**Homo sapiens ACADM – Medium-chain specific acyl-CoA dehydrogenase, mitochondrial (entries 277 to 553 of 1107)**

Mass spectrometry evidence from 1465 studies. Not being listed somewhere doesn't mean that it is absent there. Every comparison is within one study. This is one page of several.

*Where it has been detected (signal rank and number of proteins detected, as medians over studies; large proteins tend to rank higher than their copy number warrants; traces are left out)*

neural progenitor cells | no. 850 of 5700 (5 studies, 150 to 1200)
pancreatic neuroendocrine neoplasm | no. 940 of 7000 (1 study)
IGROV1 cells | no. 810 of 5200 (1 study)
SeAx cells | no. 660 of 3500 (1 study)
MOLT-16 cells | no. 660 of 3400 (1 study)
diffuse intrinsic pontine glioma cells | no. 580 of 2600 (1 study)
iPSC-derived cardiac cells | no. 940 of 6800 (1 study)
ReN-derived astrocytes | no. 550 of 2300 (1 study)
stem cell-derived cardiomyocyte aggregates | no. 710 of 4000 (1 study)
endometrium | no. 720 of 4000 (1 study)
OE19 cells | no. 650 of 3200 (1 study)
ES-2 cells | no. 790 of 4800 (1 study)
pancreatic stellate cells | no. 740 of 4200 (1 study)
UPMM2 cells | no. 630 of 3000 (1 study)
HT-1080 cells | no. 820 of 5000 (5 studies, 620 to 1400)
bile duct | no. 790 of 4600 (1 study)
MOLT-4 cells | no. 870 of 5600 (2 studies, 860 to 880)
Caco-2 cells (Homo sapiens with Severe acute respiratory syndrome coronavirus 2) | no. 830 of 5100 (4 studies, 620 to 1800)
rectal cancer | no. 740 of 4000 (1 study)
A1847 cells | no. 780 of 4400 (1 study)
T-REx-293 cells | no. 990 of 7100 (2 studies, 780 to 1200)
CD8+ T cell clones | no. 630 of 2800 (1 study)
PLB-985 cells | no. 910 of 5900 (1 study)
brain endothelial cells | no. 1100 of 8500 (1 study)
brainstem | no. 750 of 4000 (1 study)
exocrine pancreas parenchyma | no. 590 of 2500 (1 study)
colon mucosa | no. 730 of 3700 (4 studies, 590 to 1100)
Huh7 cells (Homo sapiens with SARS coronavirus) | no. 960 of 6500 (1 study)
colon cancer cells | no. 940 of 6100 (1 study)
pleura | no. 900 of 5500 (1 study)
breast tumor | no. 690 of 3200 (9 studies, middle half 540 to 800)
embryonic stem cells | no. 1000 of 7100 (6 studies, 550 to 1900)
esophagus | no. 710 of 3400 (5 studies, 520 to 1300)
visceral adipose tissue | no. 580 of 2300 (3 studies, 260 to 760)
A549-hACE2 cells | no. 1000 of 6700 (1 study)
BxPC-3 cells | no. 710 of 3300 (3 studies, 710 to 840)
HFFF2 cells | no. 1000 of 6700 (1 study)
RKO cells | no. 900 of 5200 (9 studies, middle half 710 to 1200)
KG-1 cells | no. 960 of 6000 (1 study)
NCI-H23 cells | no. 920 of 5400 (2 studies, 400 to 1400)
H460 cells | no. 860 of 4800 (2 studies, 180 to 1500)
ovarian tumor | no. 1100 of 7300 (3 studies, 1000 to 1200)
OVCAR-3 cells | no. 1100 of 7300 (3 studies, 940 to 1100)
bronchoalveolar lavage fluid | no. 850 of 4600 (1 study)
OCI-AML2 cells | no. 910 of 5200 (2 studies, 900 to 920)
blood platelets | no. 640 of 2600 (4 studies, 540 to 740)
HK-2 cells (Homo sapiens with Severe acute respiratory syndrome coronavirus 2) | no. 830 of 4300 (1 study)
SIG-M5 cells | no. 960 of 5800 (1 study)
SW480 cells | no. 1000 of 6700 (8 studies, middle half 800 to 1300)
gingival crevicular fluid (Homo sapiens with microbial community) | no. 630 of 2500 (1 study)
AC16 cells | no. 1000 of 6500 (2 studies, 680 to 1400)
Flp-In 293 cells | no. 1100 of 7700 (1 study)
HEK293 cells | no. 940 of 5500 (52 studies, middle half 700 to 1300)
monocyte-derived macrophages | no. 790 of 3900 (10 studies, middle half 370 to 860)
DKFZ-BT40 cells | no. 950 of 5600 (1 study)
UM-UC-3 cells | no. 820 of 4100 (2 studies, 690 to 950)
GSC456 glioblastoma stem cells | no. 1100 of 7000 (1 study)
glioma stem cells | no. 1100 of 7000 (3 studies, 1000 to 1100)
gastric cancer cell lines | no. 1100 of 7500 (1 study)
HSB-2 cells | no. 740 of 3300 (1 study)
T24 cells | no. 970 of 5700 (3 studies, 890 to 1200)
urothelial tumor cells | no. 780 of 3700 (1 study)
HLE-B3 cells | no. 870 of 4600 (1 study)
glioblastoma tumor | no. 720 of 3100 (1 study)
HL-60 cells | no. 870 of 4600 (6 studies, 470 to 2200)
A549-ACE2 cells (Homo sapiens with Severe acute respiratory syndrome coronavirus 2) | no. 970 of 5700 (3 studies, 930 to 4000)
MOLM-13 cells | no. 900 of 4800 (4 studies, 470 to 1600)
lung endothelial cells | no. 1200 of 8500 (1 study)
TEX cells | no. 1100 of 6800 (1 study)
AMO-1 cells | no. 820 of 3900 (2 studies, 780 to 860)
LN-229 cells | no. 700 of 2900 (1 study)
SCaBER cells | no. 960 of 5400 (1 study)
Hs 578T cells | no. 1000 of 5800 (1 study)
liver endothelial cells | no. 1200 of 8400 (1 study)
DU145 cells | no. 1000 of 6200 (2 studies, 980 to 1100)
A549-hACE2 cells (Homo sapiens with Severe acute respiratory syndrome coronavirus 2) | no. 1100 of 6700 (1 study)
pancreatic β-like cell spheroids | no. 640 of 2400 (1 study)
craniopharyngioma | no. 790 of 3600 (1 study)
T2 cells | no. 910 of 4700 (1 study)
telencephalic organoids | no. 1000 of 5900 (1 study)
kidney endothelial cells | no. 1200 of 8500 (1 study)
A549-ACE2 cells | no. 950 of 5100 (3 studies, 950 to 1200)
air-liquid interface bronchial epithelial cultures (Homo sapiens with Rhinovirus C) | no. 580 of 1900 (1 study)
SK-MEL-239 cells | no. 910 of 4700 (1 study)
LGG275 astrocytoma cells | no. 970 of 5300 (1 study)
tumor | no. 1000 of 6200 (1 study)
neural stem cell spheroids | no. 680 of 2600 (1 study)
lung tumor | no. 920 of 4700 (5 studies, 380 to 1000)
internal thoracic artery endothelial cells | no. 730 of 3000 (1 study)
brainstem organoids | no. 730 of 3000 (1 study)
small airway | no. 680 of 2600 (1 study)
SK-N-SH cells | no. 770 of 3300 (1 study)
KG-1a cells | no. 1000 of 6000 (1 study)
NIH:OVCAR-3 cells | no. 940 of 4900 (1 study)
VCaP cells | no. 1100 of 6300 (2 studies, 860 to 1300)
macrophages | no. 810 of 3600 (2 studies, 490 to 1100)
urothelial tumoroids | no. 830 of 3800 (1 study)
prefrontal cortex | no. 960 of 5100 (2 studies, 710 to 1200)
Huh1 cells | no. 1000 of 5900 (2 studies, 890 to 1200)
cardiac endothelial cells | no. 1200 of 8400 (1 study)
EOL-1 cells | no. 1000 of 5900 (1 study)
UPMD2 cells | no. 760 of 3200 (1 study)
A549 cells (Homo sapiens with Human adenovirus C serotype 5) | no. 1000 of 5600 (1 study)
UT-7 cells | no. 1000 of 5900 (1 study)
CD3+ T cells | no. 760 of 3100 (1 study)
induced pluripotent stem cells | no. 1100 of 7000 (20 studies, middle half 860 to 1300)
naive T cells | no. 1000 of 5400 (1 study)
OV231 cells | no. 1200 of 7200 (1 study)
QBI-293 cells | no. 1100 of 7000 (1 study)
D283 Med cells | no. 1300 of 9600 (1 study)
KM12 cells | no. 1000 of 5500 (2 studies, 480 to 1600)
SK-MEL-147 cells | no. 1200 of 8000 (1 study)
lung | no. 870 of 4000 (8 studies, middle half 790 to 1000)
SK-BR-3 cells | no. 1000 of 5600 (3 studies, 670 to 1300)
lung airway cells | no. 530 of 1500 (1 study)
cerebral organoids | no. 1000 of 5400 (9 studies, middle half 770 to 1200)
renal proximal tubular epithelial cells | no. 1200 of 7500 (1 study)
cholangiocytes | no. 1200 of 7500 (1 study)
A431 cells | no. 1100 of 6200 (4 studies, 210 to 1600)
CCRF-CEM cells | no. 840 of 3600 (1 study)
terminal ileum | no. 540 of 1500 (1 study)
AsPC-1 cells | no. 880 of 4000 (3 studies, 580 to 920)
memory T cells | no. 1000 of 5500 (1 study)
IMR-90 cells | no. 1200 of 7500 (1 study)
MDA-MB-468 cells | no. 1000 of 5600 (5 studies, 750 to 1200)
melanoma | no. 1200 of 7300 (3 studies, 700 to 1600)
NCI-H292 cells | no. 630 of 2000 (1 study)
ileal surface epithelium | no. 460 of 1100 (1 study)
subcutaneous adipose tissue | no. 790 of 3100 (4 studies, 270 to 1100)
HMC3 cells | no. 1300 of 8100 (2 studies, 1000 to 1500)
gingival fibroblasts (Homo sapiens with Human alphaherpesvirus 1) | no. 1000 of 5200 (1 study)
Kasumi-1 cells | no. 960 of 4500 (3 studies, 800 to 1300)
KBM-7 cells | no. 1200 of 7500 (1 study)
iPSC-derived astrocytes (Homo sapiens with JC polyomavirus) | no. 1300 of 7600 (1 study)
pancreatic duct-like organoids | no. 1000 of 5200 (2 studies, 760 to 1300)
BT-474 cells | no. 1100 of 5800 (4 studies, 520 to 1500)
colon | no. 950 of 4300 (8 studies, middle half 840 to 970)
skin | no. 850 of 3400 (9 studies, middle half 830 to 1200)
PC-3 cells | no. 1200 of 6400 (9 studies, middle half 930 to 1400)
skin mast cells | no. 780 of 2900 (1 study)
Mast97 cells | no. 1400 of 8700 (1 study)
thyroid gland | no. 920 of 4000 (3 studies, 810 to 1200)
testis | no. 910 of 3900 (2 studies, 800 to 1000)
PANC-1 and stellate cell co-culture | no. 680 of 2200 (1 study)
UMRC-2 cells | no. 720 of 2400 (1 study)
HCT116 cells | no. 1000 of 5100 (34 studies, middle half 850 to 1300)
blood outgrowth endothelial cells | no. 1300 of 8300 (1 study)
luminal progenitor cells | no. 1100 of 5800 (1 study)
SK-N-BE(2) cells | no. 1200 of 6600 (2 studies, 1100 to 1300)
A375 cells | no. 1100 of 5900 (14 studies, middle half 900 to 1400)
T cells | no. 910 of 3700 (7 studies, 600 to 1400)
A549 cells (Homo sapiens with Influenza A virus) | no. 1300 of 7100 (4 studies, 530 to 1800)
LS1034 cells | no. 1300 of 7900 (1 study)
BEAS-2B cells | no. 1100 of 5100 (2 studies, 940 to 1200)
hematopoietic stem cells | no. 880 of 3500 (1 study)
U251 cells | no. 1100 of 5400 (3 studies, 860 to 1800)
WaGa cells (Homo sapiens with Merkel cell polyomavirus) | no. 970 of 4200 (1 study)
mitral valve | no. 820 of 3000 (1 study)
WM-266-4 cells | no. 740 of 2500 (1 study)
HSMM-C3 cells | no. 960 of 4100 (1 study)
NB4 cells | no. 1100 of 4900 (2 studies, 740 to 1400)
BPH1 cells | no. 600 of 1600 (1 study)
PNT1A cells | no. 1100 of 5300 (1 study)
induced regulatory T cells | no. 890 of 3500 (1 study)
SK-N-SH cells (Homo sapiens with Severe acute respiratory syndrome coronavirus 2) | no. 1000 of 4600 (1 study)
NT2 cells | no. 1200 of 6100 (2 studies, 1100 to 1200)
gingival epithelial cells | no. 510 of 1100 (1 study)
TT cells | no. 1400 of 8100 (1 study)
SK-N-SH cells (Homo sapiens with Japanese encephalitis virus) | no. 860 of 3200 (1 study)
SK-N-SH cells (Homo sapiens with West Nile virus) | no. 860 of 3200 (1 study)
vertebra | no. 1200 of 5700 (1 study)
astrocytes (Homo sapiens with Human immunodeficiency virus 1 with Severe acute respiratory syndrome coronavirus 2) | no. 1100 of 5600 (1 study)
SNU-423 cells | no. 1200 of 6600 (1 study)
renal proximal tubular epithelial cells (Homo sapiens with BK polyomavirus) | no. 1300 of 7500 (1 study)
conventional CD4+ T cells | no. 840 of 3000 (1 study)
cerebellum | no. 940 of 3700 (5 studies, 710 to 2000)
foreskin fibroblasts | no. 1100 of 5100 (2 studies, 1000 to 1200)
Patu-T cells | no. 810 of 2800 (1 study)
substantia nigra | no. 1100 of 4800 (3 studies, 880 to 1100)
stool microbiome (microbial community with Homo sapiens) | no. 410 of 720 (1 study)
pancreatic tumor epithelium | no. 870 of 3200 (1 study)
HCC1937 cells | no. 990 of 4100 (1 study)
HFFF-TERT fibroblasts | no. 1300 of 6900 (2 studies)
regulatory T cells | no. 870 of 3100 (1 study)
1BR3-hTERT cells | no. 1300 of 7400 (1 study)
colorectal tumor | no. 990 of 4000 (5 studies, 590 to 1000)
CD8+ T cells | no. 800 of 2600 (3 studies, 410 to 930)
alveolar type 2 epithelial cells | no. 800 of 2600 (1 study)
cerebral cortex | no. 1200 of 5500 (5 studies, 1000 to 1800)
cultured breast cell line | no. 1300 of 6900 (1 study)
IMR-32 cells | no. 880 of 3200 (1 study)
MDA-MB-231 cells | no. 1000 of 4300 (36 studies, middle half 870 to 1700)
pancreatic tumor | no. 1100 of 5100 (4 studies, 1000 to 1400)
metastatic tumor | no. 720 of 2100 (1 study)
U937 cells | no. 1200 of 5400 (6 studies, 610 to 1400)
astrocytes (Homo sapiens with Severe acute respiratory syndrome coronavirus 2) | no. 1200 of 5600 (1 study)
LPS141 cells | no. 1300 of 6600 (1 study)
A549 cells (Homo sapiens with Severe acute respiratory syndrome coronavirus 2) | no. 1000 of 4100 (4 studies, 360 to 1700)
MAST109 cells | no. 1500 of 8700 (1 study)
dorsolateral prefrontal cortex | no. 850 of 2800 (1 study)
mesenchymal stem cells | no. 1100 of 4800 (4 studies, 670 to 2300)
double-positive cells | no. 1200 of 5800 (1 study)
H1944 cells | no. 820 of 2700 (1 study)
fibroblasts (Homo sapiens with human cytomegalovirus) | no. 1300 of 6600 (1 study)
tumor pericytes | no. 1200 of 5600 (1 study)
glioblastoma cells | no. 960 of 3600 (7 studies, 440 to 2000)
NCI-H2030 cells | no. 1200 of 5600 (2 studies, 990 to 1400)
SUM159PT cells | no. 1200 of 5600 (6 studies, 820 to 1800)
melanoma tumor | no. 830 of 2700 (1 study)
RD cells (Homo sapiens with Enterovirus A71) | no. 810 of 2600 (1 study)
Expi293F cells | no. 930 of 3400 (1 study)
blood neutrophils | no. 940 of 3500 (10 studies, middle half 640 to 1100)
Hs 766T cells | no. 780 of 2400 (2 studies, 740 to 820)
MUTZ-3 cells | no. 1000 of 4200 (1 study)
HFFF-TERT fibroblasts (Homo sapiens with human cytomegalovirus) | no. 1200 of 5800 (1 study)
adipose tissue mast cells | no. 870 of 3000 (1 study)
NUGC-4 cells | no. 770 of 2300 (1 study)
A549 cells | no. 1300 of 6200 (27 studies, middle half 1100 to 1600)
HFFF-TERT fibroblasts (Homo sapiens with Vaccinia virus) | no. 1300 of 6900 (2 studies, 1200 to 1400)
prostate | no. 810 of 2500 (3 studies, 440 to 1500)
thrombus | no. 680 of 1800 (2 studies, 610 to 740)
NCM460 cells | no. 590 of 1300 (1 study)
NBL-S cells | no. 1000 of 3900 (1 study)
HT-29 cells | no. 1400 of 7500 (5 studies, 910 to 2400)
ascending colon | no. 770 of 2300 (1 study)
low-grade serous ovarian carcinoma cell lines | no. 1200 of 5500 (1 study)
HAP1 cells | no. 1400 of 7000 (12 studies, middle half 1200 to 1500)
ALL-SIL cells | no. 930 of 3300 (1 study)
dermal microvascular endothelial cells | no. 1300 of 6700 (2 studies, 1100 to 1600)
Huh7 xenograft tumor (Homo sapiens with Mus musculus) | no. 1100 of 4400 (1 study)
pelvis | no. 1200 of 5400 (1 study)
MO3.13 cells | no. 910 of 3200 (1 study)
SUP-T1 cells | no. 840 of 2700 (2 studies, 840 to 850)
cancer-associated fibroblasts | no. 1300 of 6700 (2 studies, 1300 to 1400)
hepatocyte-like cells | no. 940 of 3300 (1 study)
HFF-1 cells (Homo sapiens with Human betaherpesvirus 5) | no. 1200 of 5100 (1 study)
ERα-CALUX cells | no. 1100 of 4700 (1 study)
P12-ICHIKAWA cells | no. 950 of 3300 (1 study)
vertebral bone marrow | no. 460 of 760 (1 study)
SK-N-BE(2)-C cells | no. 1100 of 4700 (1 study)
fibroblasts (Homo sapiens with Human betaherpesvirus 5) | no. 1400 of 6900 (1 study)
umbilical vein endothelial cells | no. 1200 of 5600 (4 studies, 720 to 1600)
MIA PaCa-2 cells | no. 1200 of 5200 (12 studies, middle half 870 to 1500)
HPB-ALL cells | no. 950 of 3200 (1 study)
neuroblastoma cells | no. 870 of 2700 (2 studies, 680 to 1100)
SNU-C5 cells (Homo sapiens with Escherichia coli) | no. 1600 of 9100 (1 study)
proximal colon | no. 660 of 1600 (1 study)
HPAC cells | no. 820 of 2400 (3 studies, 330 to 1000)
AGS cells | no. 1200 of 5300 (3 studies, 1100 to 1400)
DKFZ-BT66 cells | no. 1300 of 5700 (1 study)
HFF-1 cells | no. 1200 of 5400 (3 studies, 1200 to 1600)
MEL202 R625G-DEG cells | no. 1500 of 7900 (1 study)
1321N1 cells | no. 1700 of 11000 (1 study)
iPSC-derived midbrain dopaminergic neurons | no. 1400 of 6800 (2 studies, 1000 to 1800)
U2OS cells | no. 1200 of 4800 (20 studies, middle half 940 to 1400)
OV81.2 cells | no. 1400 of 7200 (1 study)
MelJuSo cells | no. 1200 of 5000 (2 studies, 1000 to 1400)
A431/CCKBR cells | no. 1000 of 3500 (1 study)
distal colon | no. 670 of 1600 (1 study)
bone marrow reticulocytes | no. 710 of 1700 (1 study)
adrenal medulla | no. 840 of 2400 (1 study)
enteroids | no. 1400 of 6300 (1 study)
aortic endothelial cells | no. 1300 of 6100 (2 studies, 1300 to 1400)
triple-negative breast cancer cells | no. 820 of 2300 (1 study)
bone marrow mesenchymal stem cells | no. 1300 of 5500 (2 studies, 1100 to 1500)
glomerulus | no. 740 of 1800 (4 studies, 160 to 1100)
neurons | no. 1300 of 5800 (1 study)
ARPE-19 cells | no. 1400 of 6600 (2 studies, 1300 to 1500)
aortic smooth muscle cells | no. 1300 of 5300 (1 study)
K029A cells | no. 1400 of 6600 (1 study)
H9 embryonic stem cells | no. 1200 of 4600 (1 study)
lung alveoli | no. 710 of 1700 (1 study)
CA1 region of hippocampus | no. 1300 of 5300 (1 study)
SNU-C5 cells | no. 1600 of 8000 (1 study)
brain organoids (Homo sapiens with Oropouche virus) | no. 1300 of 5200 (1 study)
HSC-6 cells | no. 990 of 3200 (1 study)
intestinal epithelial cell monolayers | no. 1300 of 5500 (1 study)